Pcolce2 Procollagen C-endopeptidase enhancer 2 in Mus musculus

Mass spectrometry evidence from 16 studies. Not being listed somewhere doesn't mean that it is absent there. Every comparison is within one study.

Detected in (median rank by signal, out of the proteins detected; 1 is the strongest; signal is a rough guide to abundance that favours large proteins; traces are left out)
- nucleus pulposus: #160 of 4300 (1 study)
- blood plasma: #1600 of 2400 (1 study)
- NCU10K cells: #2000 of 3600 (1 study)
- tendon: #2100 of 3600 (1 study)
- thoracic aorta: #3200 of 7900 (1 study)
- lung: #4400 of 7900 (5 studies, 3200 to 6300)

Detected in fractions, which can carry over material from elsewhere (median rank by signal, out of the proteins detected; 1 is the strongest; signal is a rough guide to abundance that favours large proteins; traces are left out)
- pluripotent stem cells, chromatin: #1600 of 5600 (1 study)

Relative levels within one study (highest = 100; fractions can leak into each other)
- fractions of 4T1 cells: small extracellular vesicles 100, 2800 g pellet 31, large extracellular vesicles 17, blebbisomes 8, down to motile vesicles 6

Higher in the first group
- CYLD-deficient vs wild-type, day 3 of reprogramming [mouse embryonic fibroblasts and early iPSC colonies during reprogramming with Yamanaka factors]: 5.6x (n=3)
- CYLD-deficient vs wild-type, day 4 of reprogramming [mouse embryonic fibroblasts and early iPSC colonies during reprogramming with Yamanaka factors]: 6.4x (n=3)

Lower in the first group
- trametinib plus nintedanib (3 days) vs untreated [secreted proteins in concentrated culture supernatant of mouse 9091 pancreatic cancer cells]: quantified only in 9091 control (n=3)
- trametinib plus nintedanib (7 days) vs untreated [secreted proteins in concentrated culture supernatant of mouse 9091 pancreatic cancer cells]: quantified only in 9091 control (n=3)
- 450 mOsm/l medium vs 350 mOsm/l control, both at 37 °C [quiescent primary lung fibroblasts from mice, grown to confluence in culture]: 1.6x (n=2)
- 32 °C vs 37 °C, both in 350 mOsm/l medium [quiescent primary lung fibroblasts from mice, grown to confluence in culture]: 1.6x (n=2)
- BB94 vs DMSO [conditioned medium of cultured pancreatic cancer cells derived from KPCP mouse tumors]: 1.6x (n=3)

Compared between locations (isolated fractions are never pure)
- MoVes vs small EVs [extracellular vesicles from mouse 4T1 breast cancer cells]: 13x lower (n=3)
- MoVes vs large EVs [extracellular vesicles from mouse 4T1 breast cancer cells]: 3.2x lower (n=3)